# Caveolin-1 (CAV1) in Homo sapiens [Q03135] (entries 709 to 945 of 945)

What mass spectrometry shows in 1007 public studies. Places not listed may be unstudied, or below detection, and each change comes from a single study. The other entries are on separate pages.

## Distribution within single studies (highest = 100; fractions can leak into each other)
  GIN31 cells membranes 100, GIN8 cells membranes 91, GIN28 cells membranes 61, astrocytes membranes 47
  pancreatic stellate cells 100, PANC-1 and stellate cell co-culture 69, PANC-1 cells 41
  SK-OV-3 cells 100, ES-2 cells 44, JHOC-5 cells 43, CaOV3 cells 9, down to NIH:OVCAR-3 cells 1
  fractions of aorta: whole extract 100, anion exchange late peak 94, anion exchange early peak 36
  fractions of aorta: whole extract 100, anion exchange late peak 94, heparin cation exchange peak 13
  fractions of MDA-MB-231 cells: motile vesicles 100, blebbisomes 68, large extracellular vesicles 66, small extracellular vesicles 45

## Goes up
  6 Gy irradiation (48 h) vs untreated, in PBRM1 knockout cells — human 1BR3-hTERT immortalized fibroblasts — 1.4x (n=2)
  auranofin vs untreated control — human A375 melanoma cells — 1.8x (n=3)
  CR-1-31-B (10 nM, 36 h) vs DMSO — human A375 melanoma cells — 1.9x (n=4)
  BRAF-inhibitor-resistant A375R vs parental A375, both DMSO-treated — BRAF-inhibitor-resistant human A375R melanoma cells selected with PLX4032 vs human A375 melanoma cells — 2.9x (n=4)
  actinomycin D + nutlin-3a vs untreated — human A549 lung carcinoma cells (lysate) — 2.2x (n=3)
  bleomycin (60 ug/mL, 72 h) vs DMSO control — human A549 lung adenocarcinoma cells — 1.7x (n=5)
  dexamethasone (1 µM, 48 h) vs untreated — human A549 lung adenocarcinoma cells — 2.1x (n=4)
  SARS-CoV-2 infection (24 h) vs mock — human A549-ACE2 cells — 2x (n=4)
  term vs second trimester gestation — extracellular vesicles isolated from human amniotic fluid — 15x (n=6)
  osteogenic induction for 14 days vs growth medium (day 0), mock control cells — human ASC/TERT1 adipose-derived mesenchymal stem cells carrying an empty vector — 1.8x (n=3)
  adipogenic differentiation (14 days) vs undifferentiated — human bone marrow-derived mesenchymal stromal cells expanded in culture — 2x (n=5)
  BT-549 triple-negative breast cancer cells vs non-tumorigenic MCF-10A cells — human BT-549 breast cancer cells vs human MCF-10A breast epithelial cells — 1.8x (n=9)
  Torin vs DMSO — cultured human cells (FamC set) — 1.5x (n=4)
  Torin vs DMSO — cultured human cells (FamB set) — 1.4x (n=4)
  YRDC knockdown vs control knockdown, both in high threonine medium — human GSC456 glioblastoma stem cells — 3.5x (n=4)
  BRG1 knockout after 8 months vs early time point — human HCT116 colorectal cancer cells — 7.9x (n=2)
  COX6B1 knockout vs wild type — human HEK293 cells — 1.6x (n=3)
  ATP5F1B knockout vs wild type — human HEK293 cells — 1.7x (n=3)
  chronic heat stress 39 °C for 4 days vs 37 °C, wild type — human HEK293T cells — 1.9x (n=3)
  high-dose deoxynivalenol vs DMSO vehicle — differentiated human HepaRG hepatocyte-like cells — 1.8x (n=4)
  serum-free substitute vs fetal bovine serum at seeding, 1 week culture — 3D spheroids of primary human hepatocytes — quantified only in Serum-free week 1 (n=4)
  serum-free substitute vs fetal bovine serum at seeding, 2 weeks culture — 3D spheroids of primary human hepatocytes — quantified only in Serum-free week 2 (n=4)
  vaccinia virus 12 h vs 18 h mock — human HFFF-TERT fibroblasts — 1.4x (n=3)
  MVA infection with cytosine arabinoside (18 h) vs mock-infected — human HFFF-TERT telomerase-immortalised foreskin fibroblasts — 1.3x (n=2)
  NCGC-6782 (1 µM, 24 h) vs DMSO — human HT-1080 cells — 1.7x (n=4)
  ionizing radiation-induced senescence vs proliferating cells — human hTERT RPE-1 retinal pigment epithelial cells — 2.1x (n=4)
  replicative senescent vs proliferative, both ATP-supplemented — NP-40-insoluble fraction of human IMR90 lung fibroblasts — 1.5x (n=4)
  Inflachromene (5 days) vs untreated — proliferative early-passage human IMR90 lung fibroblasts — 1.7x (n=3)
  ML792 (400 nM, 48 h) vs DMSO vehicle — human ChiPS4 induced pluripotent stem cells — 1.8x (n=4)
  JC polyomavirus infection (day 28) vs mock infection — small extracellular vesicles from the supernatant of human iPSC-derived astrocytes — 1.8x (n=4)
  day 60 vs day 5 of maturation, wild type — human iPSC-derived cardiomyocytes — 8.3x (n=3)
  day 60 vs day 5 of maturation, cTnC D65A mutant — human iPSC-derived cardiomyocytes — 7.4x (n=3)
  day 17 of differentiation vs day 0 — human induced pluripotent stem cells differentiated into keratinocytes in culture — 10x (n=5)
  passage 0 vs day 17 of differentiation — human induced pluripotent stem cells differentiated into keratinocytes in culture — 2.7x (n=5)
  erdafitinib-resistant vs parental — human JMSU1 bladder cancer cells — 1.8x (n=3)
  chronic BRAF-inhibitor resistant vs parental, both DMSO-treated — human K029A melanoma cells — 8.3x (n=3)
  imatinib-resistant ImR vs parental K562, both drug-free — human K562 chronic myeloid leukemia cells and their imatinib-resistant derivative ImR — 5.5x (n=4)
  severe alcohol-related hepatitis vs healthy liver — RIPA-insoluble protein fraction of human liver tissue — 3x (n=11)
  CL1-5 cell line vs CL1-0 cell line — membrane proteins from human lung adenocarcinoma cell lines — 2.5x (n=3)
  palbociclib (7 days) vs DMSO, in serum-containing medium — human MDA-MB-231 breast cancer cells — 1.3x (n=2)
  palbociclib (7 days) vs DMSO — serum-free culture medium of human MDA-MB-231 breast cancer cells — 2.2x (n=3)
  radioresistant vs parental (radiosensitive) — human MDA-MB-231 triple-negative breast cancer cells — 1.8x (n=3)
  wheldone (1 µM, 24 h) vs DMSO — human OVCAR3 ovarian cancer cells — 2x (n=3)
  RMC-7977 (168 h) vs DMSO — human PANC-1 pancreatic cancer cells — 1.9x (n=3)
  5 uM brequinar (24 h) vs DMSO — human PaTu-8988T pancreatic cancer cells — 1.5x (n=3)
  ZNF217 knockout vs wild type — human RC-K8 lymphoma cell clones — 2.5x (n=4)
  48 h after enzymatic dissociation vs undissociated monolayer — human induced pluripotent stem cell-derived retinal pigment epithelium monolayers — 2.9x (n=3)
  vemurafenib-resistant vs vemurafenib-sensitive parental cells — human RKO colon carcinoma cells — 5.8x (n=7)
  3D culture vs 2D culture — human SK-HEP-1 hepatocellular carcinoma cells — 1.6x (n=4)
  2 days after wounding vs 1 day after wounding — full-thickness skin biopsies from leg wounds of healthy older adults — 1.6x (n=14)
  hypoxia vs normoxia, both at pH 6.4 — human SW1222 colorectal cancer cells — 5.5x (n=3)
  acidic pH 6.4 vs pH 7.4, both in hypoxia — human SW1222 colorectal cancer cells — 2.9x (n=3)
  10 µM ALGERNON (72 h) vs untreated — human U251 glioblastoma cells — 1.5x (n=3)
  32 °C vs 37 °C in non-silencing control cells — human U-2 OS osteosarcoma cells — 2.3x (n=4)
  32 °C vs 37 °C in CPSF6 knockdown cells — human U-2 OS osteosarcoma cells — 2x (n=4)
  aging vs control — human WI-38 fibroblast cells — 2.5x

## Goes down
  22Rv1 prostate cancer cells vs benign RWPE-1 cells, both in MEM — human 22Rv1 prostate cancer cells vs human RWPE-1 benign prostate epithelial cells — quantified only in RWPE-1 MEM (n=3)
  dBET6-resistant vs parental — human A1847 ovarian cancer cells — 3.3x (n=4)
  thalidomide-degrader-resistant vs parental — human A1847 ovarian cancer cells — 2.2x (n=4)
  gemcitabine plus JNK-IN-8 vs gemcitabine alone — human A375 melanoma cells — 1.9x (n=3)
  interferon alpha (500 U/mL, 16 h) vs untreated, in eGFP-expressing cells — human A549 cells with doxycycline-induced expression of a V5-tagged protein — 2x (n=3)
  adrenocortical tumour vs normal adrenal tissue — adrenal gland tissue from children — 3.7x (n=32)
  EBV infection (2 days) vs uninfected — primary B cells isolated from human peripheral blood and cultured — 2x (n=3)
  triple-negative breast tumor vs matched adjacent non-tumor tissue — surgically resected breast tissue from patients with triple-negative breast cancer — 9x (n=9)
  ERRα shRNA knockdown vs control shRNA — human Caki-1 clear cell renal carcinoma cells — 1.6x (n=3)
  SARS-CoV-2 infection (24 h) vs mock — human Calu-3 cells — 1.4x (n=3)
  hESC-macrophage engraftment vs no macrophages, day 3 — engineered cardiac microtissues from human embryonic stem cell-derived cardiomyocytes and fibroblasts — 1.7x (n=7)
  development group (neonates and infants) vs children and adults — brain microvessels isolated from post-mortem human cortex — 2.2x (n=10)
  colon tumour vs non-tumour mucosa — extracellular vesicles isolated from the interstitium of human colon tissue — 2.3x (n=10)
  primary colorectal cancer tumour vs normal colon tissue — formalin-fixed paraffin-embedded tissue from colorectal cancer patients — 3.4x (n=16)
  primary colorectal carcinoma vs normal adjacent mucosa — colon tissue of patients with metastatic colorectal cancer — 16x (n=4)
  colorectal cancer tumor vs adjacent normal tissue — colon tissue from colorectal cancer patients — 2.6x (n=45)
  colorectal adenocarcinoma vs matched benign colonic mucosa — colorectal adenocarcinoma tissue of colorectal cancer patients vs colonic mucosa of colorectal cancer patients — 3.3x (n=15)
  p53 and p62 double knockdown vs control shRNA — cultured human cancer cells carrying mutant p53 R273H — 1.5x (n=2)
  covalent PIN1 inhibitor CL41 vs DMSO — cultured human cells — 1.3x (n=2)
  covalent PIN1 inhibitor CL71 vs DMSO — cultured human cells — 1.5x (n=2)
  Torin plus CK2 inhibitor vs Torin alone — cultured human cells (FamC set) — 1.3x (n=4)
  Torin plus CK2 inhibitor vs Torin alone — cultured human cells (FamB set) — 1.4x (n=4)
  embryoid bodies vs iPSCs — embryoid bodies differentiated from human hi12 iPSCs vs human hi12 induced pluripotent stem cells — 1.5x (n=3)
  DRESS vs healthy skin — pan-cytokeratin-positive keratinocytes laser-microdissected from FFPE skin biopsies of people — 1.5x (n=5)
  doxycycline-induced EWSR1-FLI1 knockdown vs untreated — human EW-7 Ewing sarcoma cells with doxycycline-inducible EWSR1-FLI1 shRNA — 2x (n=3)
  neoplastic parenchyma vs histologically healthy acinar parenchyma — microdissected parenchymal regions of pancreas from pancreatic ductal adenocarcinoma patients — 1.8x (n=9)
  V8 protease (24 h) vs vehicle control — culture medium of human HaCaT keratinocytes — 15x (n=5)
  doxycycline-induced SPG7 E409Q vs uninduced (DMSO) — human HEK cells with inducible His-tagged SPG7 — 1.8x (n=5)
  MARCHF6 knockout vs non-targeting control — human HEK293T cells — 1.5x (n=3)
  PNPLA3-I148M vs wild-type PNPLA3 — human Hep3B hepatoma cells with endogenous PNPLA3 (HiBiT-tagged) — 1.4x (n=8)
  PNPLA3-I148M vs wild-type PNPLA3, both treated with oleic acid for 16 h — human Hep3B hepatoma cells with endogenous PNPLA3 (HiBiT-tagged) — 1.3x (n=8)
  HCMV infection (72 h) vs mock, in wild-type cells — human HFF-1 foreskin fibroblasts — 1.6x (n=4)
  miR-940 overexpression vs control pre-miR transfection — human HT-1080 fibrosarcoma cells — 2.2x (n=4)
  day 1 vs day 0 of neuronal differentiation — H9 human embryonic stem cells differentiating into induced neurons by NGN2 induction — 1.6x (n=2)
  day 2 vs day 0 of neuronal differentiation — H9 human embryonic stem cells differentiating into induced neurons by NGN2 induction — 3x (n=2)
  day 4 vs day 0 of neuronal differentiation — H9 human embryonic stem cells differentiating into induced neurons by NGN2 induction — 5.4x (n=2)
  day 6 vs day 0 of neuronal differentiation — H9 human embryonic stem cells differentiating into induced neurons by NGN2 induction — 7.4x (n=2); this study has 3 more such comparisons
  day 7 of neuronal induction vs undifferentiated iPSCs — human iPSC-derived cells carrying doxycycline-inducible NGN2, cultured feeder-free — 2x (n=3)
  day 14 of neuronal induction vs undifferentiated iPSCs — human iPSC-derived cells carrying doxycycline-inducible NGN2, cultured feeder-free — 1.6x (n=3)
  iPSC 201B7 vs parental dermal fibroblasts — human induced pluripotent stem cells 201B7 vs human dermal fibroblasts HDF1388 in culture — quantified only in Fibroblasts (n=3)
  differentiation day 3 (72 h) vs proliferating myoblasts (day -1) — immortalized human KM155C25 skeletal muscle satellite cells — 1.8x (n=3)
  differentiation day 4 (96 h) vs proliferating myoblasts (day -1) — immortalized human KM155C25 skeletal muscle satellite cells — 2x (n=3)
  liver metastasis vs normal adjacent colon mucosa — liver tissue of patients with metastatic colorectal cancer vs colon tissue of patients with metastatic colorectal cancer — 24x (n=4)
  LNCaP prostate cancer cells vs benign RWPE-1 cells, both in MEM — human LNCaP prostate cancer cells vs human RWPE-1 benign prostate epithelial cells — quantified only in RWPE-1 MEM (n=3)
  lung adenocarcinoma vs matched adjacent normal lung — surgically resected lung tissue from lung adenocarcinoma patients — 2x (n=22)
  lung tumor vs normal tumor-adjacent tissue — lung tissue of non-small cell lung cancer patients — 7.1x (n=25)
  idiopathic pulmonary fibrosis vs non-ILD control — soluble protein fraction of human lung tissue — 2.1x (n=5)
  large cell carcinoma vs adenocarcinoma — early-stage non-small cell lung cancer tumours — 1.5x (n=22)
  formalin-fixed paraffin-embedded vs fresh frozen preservation — WHO grade I meningioma tumour tissue from patients — 2.4x (n=8)
  pomalidomide (24 h) vs DMSO — human MM.1S multiple myeloma cells — 1.4x (n=2)
  IGF1 supplementation vs none, day 3 of differentiation — primary human myotubes differentiated in culture from skeletal muscle myoblasts in serum-free medium — 2.2x (n=4)
  IGF1 supplementation vs none, day 5 of differentiation — primary human myotubes differentiated in culture from skeletal muscle myoblasts in serum-free medium — 1.8x (n=4)
  IGF1 supplementation vs none, day 7 of differentiation — primary human myotubes differentiated in culture from skeletal muscle myoblasts in serum-free medium — 2x (n=4)
  IGF1 supplementation vs none, day 8 of differentiation — primary human myotubes differentiated in culture from skeletal muscle myoblasts in serum-free medium — 2.3x (n=4); this study has 3 more such comparisons
  radioresistant OE33R vs parental radiosensitive OE33P — human OE33 oesophageal adenocarcinoma cells — 3.2x (n=4)
  acinar cell carcinoma vs normal — formalin-fixed paraffin-embedded pancreas tissue from people — 2x (n=9)
  pancreatoblastoma vs normal — formalin-fixed paraffin-embedded pancreas tissue from people — 1.7x (n=9)
  500 nM brequinar (7 days) vs DMSO — human PaTu-8902 pancreatic cancer cells — 1.3x (n=3)
  5 uM brequinar (7 days) vs DMSO — human PaTu-8902 pancreatic cancer cells — 1.6x (n=3)
  PC3 prostate cancer cells vs benign RWPE-1 cells, both in MEM — human PC3 prostate cancer cells vs human RWPE-1 benign prostate epithelial cells — 14x (n=3)
  diclofenac (6 h) vs untreated — primary human hepatocytes in culture — 3.1x (n=3)
  day 3 vs day 0 of neuronal induction, 2D culture — human ReNcell neural stem cells differentiated into neurons — 1.4x (n=2)
  day 8 vs day 0 of neuronal induction, 2D culture — human ReNcell neural stem cells differentiated into neurons — 2.2x (n=2)
  day 18 vs day 0 of neuronal induction, 2D culture — human ReNcell neural stem cells differentiated into neurons — 1.9x (n=2)
  rosiglitazone vs DMSO (8 days) — in vitro differentiated human SGBS adipocytes — 1.9x (n=3)
  10 µM TBBPS vs DMSO (8 days) — in vitro differentiated human SGBS adipocytes — 1.7x (n=4)
  10 µM TCBPA vs DMSO (8 days) — in vitro differentiated human SGBS adipocytes — 1.5x (n=4)
  10 µM TCBPS vs DMSO (8 days) — in vitro differentiated human SGBS adipocytes — 1.9x (n=4)
  retinoic acid then retinoic acid plus TPA in 10% FBS for 6 days vs undifferentiated — human SH-SY5Y neuroblastoma cells — 3.2x (n=3)
  lesional vs normally looking skin of psoriasis patients — skin biopsies of human volunteers and psoriasis patients — 1.6x (n=5)
  periprosthetic joint infection vs non-infectious arthroplasty failure — sonicate fluid from arthroplasty components removed at revision surgery from people — 2.5x (n=24)
  10 µM L41 (72 h) vs untreated — human U251 glioblastoma cells — 1.6x (n=3)
  CPSF6 knockdown vs non-silencing control, both at 37 °C — human U-2 OS osteosarcoma cells — 1.8x (n=4)
  CPSF6 knockdown vs non-silencing control, both at 32 °C — human U-2 OS osteosarcoma cells — 2.1x (n=4)
  TBXT-inhibiting DARPin D4 vs control DARPin E3_5, both with non-targeting sgRNA — human UM-Chor1 chordoma cells expressing Cas9 — 1.9x (n=3)
  TBXT-inhibiting DARPin D4 vs control DARPin E3_5, both with IGFBP3 knockout — human UM-Chor1 chordoma cells expressing Cas9 — 2x (n=3)

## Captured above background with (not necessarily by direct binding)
  HA-SARS-CoV NSP2 pull-down vs control pull-down — anti-HA pull-downs from human A549 cells expressing HA-tagged viral proteins — 6.1x (n=4)
  HA-SARS-CoV NSP6 pull-down vs control pull-down — anti-HA pull-downs from human A549 cells expressing HA-tagged viral proteins — 17x (n=4)
  HA-SARS-CoV-2 NSP6 pull-down vs control pull-down — anti-HA pull-downs from human A549 cells expressing HA-tagged viral proteins — 67x (n=4)
  NCAP-GFP-His pull-down vs GFP-His alone, both after 100 µM arsenite for 1 h — anti-His pull-downs from human A549 lung carcinoma cells transfected with GFP-His-tagged constructs — 2.3x (n=3)
  CD9-TurboID vs cytosolic TurboID, 30 min biotin — streptavidin pull-downs of biotinylated proteins from CD9-knockout human A549 lung epithelial cells — 5.8x (n=3)
  CD9-TurboID vs cytosolic TurboID, 60 min biotin — streptavidin pull-downs of biotinylated proteins from CD9-knockout human A549 lung epithelial cells — 8.2x (n=3)
  CD9-TurboID vs cytosolic TurboID, 240 min biotin — streptavidin pull-downs of biotinylated proteins from CD9-knockout human A549 lung epithelial cells — 8.5x (n=3)
  FLAG-PLIN5(Δ461-463) pull-down vs FLAG-β-Gal pull-down — anti-FLAG pull-downs from human AC16 cardiomyocytes — 3x (n=3)
  extracellular vesicles vs conditioned medium — extracellular vesicles from primary human adipose-derived stem/stromal cells cultured in serum-free medium vs conditioned medium of primary human adipose-derived stem/stromal cells cultured in serum-free medium — quantified only in ASC vesicles (n=3)
  StcE E447D pull-down vs unenriched lysate — StcE E447D mucin pull-downs from human Capan-2 pancreatic cancer cell lysate vs human Capan-2 pancreatic cancer cell lysate — 17x (n=3)
  extracellular vesicles vs conditioned medium — extracellular vesicles from primary human dermal fibroblasts cultured in serum-free medium vs conditioned medium of primary human dermal fibroblasts cultured in serum-free medium — quantified only in DF vesicles (n=3)
  V5-MOSPD2 pull-down vs untagged control pull-down — anti-V5 nanobody pull-downs from Toxoplasma gondii ME49-infected human foreskin fibroblasts — quantified only in V5-MOSPD2 bait (n=2)
  CD47 pull-down vs control vector — anti-HA pull-downs from human glioblastoma cells — 3.1x (n=3)
  Kir2.1 wild-type BioID vs transmembrane control BioID — BirA*-FLAG bait BioID streptavidin pull-downs from human Flp-In T-REx 293 cells — 16x (n=3)
  Kir2.1 Δ314-315 mutant BioID vs transmembrane control BioID — BirA*-FLAG bait BioID streptavidin pull-downs from human Flp-In T-REx 293 cells — 16x (n=3)
  SLC12A6 pull-down vs GFP-SH control pull-down — Strep-Tactin pull-downs from human HEK293 cells with doxycycline-induced tagged protein expression — 12x (n=2)
  SLC6A8 wild-type pull-down vs GFP alone — Strep-Tactin pull-downs from human HEK293 Jump-In cells expressing Strep-HA tagged bait — 17x (n=2)
  LYN-miniTurbo pull-down vs GFP-miniTurbo, both DMSO — streptavidin pull-downs of miniTurbo proximity labelling in human Flp-In T-REx 293 cells — 7.1x (n=3)
  APEX2-SEC13 vs APEX2 alone, in parental cells — human 293T cells expressing APEX2 alone or APEX2-tagged ER exit site components — quantified only in PAR SEC13 (n=4)
  APEX2-SEC12 vs APEX2 alone, in TECPR2 mutant cells — human 293T cells expressing APEX2 alone or APEX2-tagged ER exit site components — quantified only in MUT SEC12 (n=4)
  APEX2-SEC13 vs APEX2 alone, in TECPR2 mutant cells — human 293T cells expressing APEX2 alone or APEX2-tagged ER exit site components — quantified only in MUT SEC13 (n=4)
  TMEM192-3xHA vs TMEM192-2xFLAG IP, in TECPR2 mutant cells — lysosome immunoprecipitations from human 293T cells expressing tagged TMEM192 — 2.8x (n=4)
  SFB-FAM134B pull-down vs SFB-empty pull-down, both with non-targeting siRNA — pull-downs of SFB-tagged proteins from human HEK293T cells — 46x (n=3)
  anti-menin IP vs beads without antibody — anti-menin immunoprecipitation from human Hs 578T cells — 2.2x (n=3)
  mEGFP-SEC22B pull-down vs mEGFP alone pull-down — GFP-Trap pull-downs from lentivirally transduced human HUVECs — 25x (n=3)
  wild-type VE-cadherin-GFP pull-down vs GFP alone — anti-GFP pull-downs from lentivirally transduced human umbilical vein endothelial cells (HUVECs) — 4.9x (n=3)
  TYK2-TurboID vs TurboID-GFP-NES, no IFN-α2 — streptavidin pull-downs of biotinylated proteins from human MRC-5/hTERT lung fibroblasts expressing TurboID fusions — 2.7x (n=3)
  TYK2-TurboID vs TurboID-GFP-NES, both with IFN-α2 for 20 min — streptavidin pull-downs of biotinylated proteins from human MRC-5/hTERT lung fibroblasts expressing TurboID fusions — 2.5x (n=3)
  TYK2-TurboID vs TurboID-GFP-NES, both with IFN-α2 for 120 min — streptavidin pull-downs of biotinylated proteins from human MRC-5/hTERT lung fibroblasts expressing TurboID fusions — 2.7x (n=3)
  BirA*-KRasG12V pull-down vs BirA* alone, cells on plastic dishes — streptavidin pull-downs from a human pancreatic cell line (KP4, Suit-2 or h6c7) expressing BirA* constructs — quantified only in KRas plastic (n=3)
  probe 1 vs Navtemadlin alone without probe — streptavidin-enriched proteins from human SJSA-1 cells photo-crosslinked with clickable probes — 4.2x (n=4)
  probe 2 vs Navtemadlin alone without probe — streptavidin-enriched proteins from human SJSA-1 cells photo-crosslinked with clickable probes — 8x (n=4)
  basolateral biotinylated pull-down vs non-biotinylated background — NeutrAvidin pull-downs from polarized human T84 cell monolayers on transwell inserts — 2.9x (n=4)
  anti-gH IP of cells with wild-type gO virions vs uninfected cells — anti-gH immunoprecipitates from human TIME microvascular endothelial cells — 2.9x (n=3)
  YFP-PML pull-down vs wild-type control pull-down, both untreated — anti-GFP nanobody pull-downs from nuclear extracts of human U2OS cells — 5.2x (n=4)
  YFP-PML pull-down vs wild-type control pull-down, both treated with 1 uM arsenic for 2 h — anti-GFP nanobody pull-downs from nuclear extracts of human U2OS cells — 2.5x (n=4)
  GFP-FAM134B pull-down vs GFP alone — anti-GFP pull-downs from human U2OS cells — 8x (n=3)
  surface-biotinylated capture vs control capture, hypoxia — streptavidin pull-downs from human U87MG glioma cells — 8.8x (n=3)
  endocytosed biotinylated capture vs control capture, hypoxia — streptavidin pull-downs from human U87MG glioma cells — 8.1x (n=3)
  Cav-1 pull-down vs IgG isotype control pull-down — anti-Cav-1 pull-downs from human XG-21 myeloma cells vs anti-IgG isotype control pull-downs from human XG-21 myeloma cells — 220x (n=5)

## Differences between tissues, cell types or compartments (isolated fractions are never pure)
  embryonal carcinoma cells vs foreskin fibroblasts — Homo sapiens — 7.7x lower (n=3)
  primary adipocytes vs stromal vascular fraction — Homo sapiens — 1.8x higher (n=7)
  anion exchange early peak vs protein extract — guanidine-HCl extracts of thoracic aortic aneurysm tissue from patients — 2.5x lower (n=3)
  anion exchange late peak vs early peak — guanidine-HCl extracts of thoracic aortic aneurysm tissue from patients — 2.2x higher (n=3)
  heparin cation exchange peak vs protein extract — guanidine-HCl extracts of thoracic aortic aneurysm tissue from patients — 7.4x lower (n=4)
  blood outgrowth endothelial cells vs umbilical vein endothelial cells, both untreated — Homo sapiens — 1.9x higher (n=3)
  density fraction 7 (mitochondria-enriched EVs) vs fraction 4 (endo-lysosomal-enriched EVs) — extracellular vesicles isolated by density gradient from postmortem brain tissue of individuals with Alzheimer's disease — 1.9x lower (n=8)
  density fraction 8 vs fraction 1 — extracellular vesicles isolated by density gradient from postmortem brain tissue of individuals with Alzheimer's disease — 5.1x lower (n=5)
  CAF secretome vs colorectal cancer cell secretome — Homo sapiens culture medium — 1.7x higher (n=9)
  isolated cerebral vessels vs bulk cortical tissue — cortical brain tissue of healthy adult humans — 110x higher (n=4)
  embryonic stem cells vs foreskin fibroblasts — Homo sapiens — quantified only in Fibroblasts (n=3)
  epithelium overlying fibroblastic foci vs IPF alveoli — laser-capture microdissected formalin-fixed lung tissue from humans — 14x lower (n=11)
  FOXJ1-positive vs FOXJ1-negative epithelium — laser-microdissected epithelial cells from human fallopian tube lesions and high-grade serous carcinoma — 2.9x lower (n=25)
  fibroblasts vs embryonic stem cells — Homo sapiens — 4.2x higher (n=3)
  fibroblastic focus vs adjacent alveoli — Homo sapiens — 3.4x lower (n=6)
  fibroblastic foci vs IPF alveoli — laser-capture microdissected formalin-fixed lung tissue from humans — 1.6x lower (n=12)
  fibroblasts vs iPSCs — Homo sapiens — 15x higher (n=3)
  foreskin fibroblasts vs H9 embryonic stem cells — Homo sapiens — 6.4x higher (n=3)
  foreskin fibroblasts vs HS980 embryonic stem cells — Homo sapiens — 6.6x higher (n=3)
  nuclear vs cytoplasmic fraction, mock-infected — Homo sapiens foreskin fibroblasts — 17x higher (n=3)
  HBMEC/ciB vs hCMEC/D3 plasma membrane — Homo sapiens plasma membrane — 1.6x higher (n=3)
  immortalized HCMEC/D3 cells vs primary HBMVEC — Homo sapiens — 3x lower (n=3)
  HCT116 vs HCT15 cells, both with BSA vehicle — Homo sapiens — 21x higher (n=6)
  hepatic stellate cells vs hepatocytes — Homo sapiens — quantified only in Stellate cells (n=3)
  hiPS cells vs HEK293 cells, both carrying inducible KRAB-dCas9 — Homo sapiens — 12x higher (n=3)
  KURAMOCHI vs OVSAHO cells — Homo sapiens — 5.9x higher (n=6)
  KURAMOCHI vs NIHOVCAR3 cells — Homo sapiens — 6.6x higher (n=6)
  MoVes vs small EVs — extracellular vesicles from human MDA-MB-231 breast cancer cells — 2.1x higher (n=3)
  extracellular vesicle fraction vs soluble factor fraction — serum-free conditioned medium of human MRC5 lung fibroblasts — quantified only in EV fraction (n=5)
  SCC-25 cells vs HSC-6 cells — Homo sapiens — 3.3x higher (n=3)
  skull vs pelvis — Homo sapiens — 1.7x higher (n=15)
  skull vs vertebra — Homo sapiens — 2.2x higher (n=15)
  tumor cell compartment vs stroma compartment, primary tumor — Homo sapiens — quantified only in Primary stroma (n=12)
  whole adipose tissue vs stromal vascular fraction — Homo sapiens — 1.8x higher (n=7)

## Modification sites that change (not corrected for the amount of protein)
  K26 ubiquitination (GlyGly-Lys) (Q03135): SARS-CoV-2 infection (24 h) vs mock — human A549-ACE2 cells — 4.3x higher (n=4)
  K39 ubiquitination (GlyGly-Lys) (Q03135): SARS-CoV-2 infection (24 h) vs mock — human A549-ACE2 cells — 5.6x higher (n=4)
  S2 phosphorylation (Q03135): cardiac progenitor cell EVs (30 min) vs PBS — human HMEC-1 microvascular endothelial cells — 1.5x higher (n=3)
  S2 phosphorylation (Q03135): calcium ionophore-derived EVs (30 min) vs PBS — human HMEC-1 microvascular endothelial cells — 1.9x lower (n=3)
  S37 phosphorylation (Q03135): monkeypox virus infection (24 h) vs mock — human foreskin fibroblast HFF-1 cells — 2.3x lower (n=5)
  S37 phosphorylation (Q03135): PIM3 overexpression vs control — human liver cancer cells — 4.4x higher (n=3)
  S37 phosphorylation (Q03135): cisplatin for 24 h vs untreated, V5 control cells — human OVCAR5 ovarian cancer cells — 1.9x lower (n=4)
  S37 phosphorylation (Q03135): cisplatin for 24 h vs untreated, V5-CT45 cells — human OVCAR5 ovarian cancer cells — 2.2x lower (n=4)
  S37 phosphorylation (Q03135): ZNF217 knockout vs wild type — human RC-K8 lymphoma cell clones — 2.3x higher (n=4)
  S37 phosphorylation (Q03135): okadaic acid vs untreated — human retinal pigment epithelial cells — 1.5x lower (n=3)
  S37 phosphorylation (Q03135): 2 µM rosiglitazone vs solvent control — differentiated human SGBS adipocytes at day 12 — 3.2x lower (n=4)
  S37 phosphorylation (Q03135): differentiated adipocytes (solvent) vs preadipocytes — differentiated human SGBS adipocytes at day 12 vs human SGBS preadipocytes — 2.6x higher (n=4)
  S37 phosphorylation (Q03135): LB-100 (4 µM, 12 h) vs untreated — human SW-480 colorectal adenocarcinoma cells — 1.9x lower (n=4)
  S37 phosphorylation (Q03135): 10 µM L41 (72 h) vs untreated — human U251 glioblastoma cells — 1.6x lower (n=4)
  S9 phosphorylation (Q03135): advanced heart failure vs non-failing control — left ventricle myocardium of adult humans — 2.4x higher (n=8)
  S9 phosphorylation (Q03135): USP7 inhibitor (4 h) vs untreated — human retinal pigment epithelial cells — 1.4x higher (n=2)
  S9 phosphorylation (Q03135): okadaic acid vs untreated — human retinal pigment epithelial cells — 1.6x higher (n=3)
  S9 phosphorylation (Q03135): DYRK1A(WT)-SFB overexpression vs parental — human RPE-1 retinal pigment epithelial cells — 2.3x higher (n=4)
  S9 phosphorylation (Q03135): kinase-dead DYRK1A(K188R)-SFB vs wild-type DYRK1A-SFB overexpression — human RPE-1 retinal pigment epithelial cells — 2.9x lower (n=4)
  S9 phosphorylation (Q03135): 2 µM rosiglitazone vs solvent control — differentiated human SGBS adipocytes at day 12 — 1.6x lower (n=4)
  T46 phosphorylation (Q03135): vvDD-IL2 vaccinia virus infection vs mock — human PANC-1 pancreatic carcinoma cells — 1.6x lower (n=4)
  Y14 phosphorylation (Q03135): osimertinib-resistant AZR4 vs sensitive parental, both DMSO-treated — human H1975 lung adenocarcinoma cells — 2.2x lower (n=3)
  Y14 phosphorylation (Q03135): imatinib-resistant ImR vs parental K562, both drug-free — human K562 chronic myeloid leukemia cells and their imatinib-resistant derivative ImR — 2x higher (n=4)
  Y42 phosphorylation (Q03135): erdafitinib-resistant vs parental — human JMSU1 bladder cancer cells — 4.8x higher (n=3)
  Y6 phosphorylation (Q03135): erdafitinib-resistant vs parental — human JMSU1 bladder cancer cells — 16x higher (n=3)